Title: orf19.12875, Mitochondrial 54S ribosomal protein RML2 in Candida albicans

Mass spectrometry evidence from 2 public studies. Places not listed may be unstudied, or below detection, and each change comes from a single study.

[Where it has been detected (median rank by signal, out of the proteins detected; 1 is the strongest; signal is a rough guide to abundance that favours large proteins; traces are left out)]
• cultured cells: #890 of 3300 (1 study)
• bone marrow-derived macrophages (Mus musculus with Candida albicans): #4200 of 9300 (1 study)

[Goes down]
• Lee medium vs YNB minimal medium — Candida albicans SC5314 cells — 2.2-fold (n=4)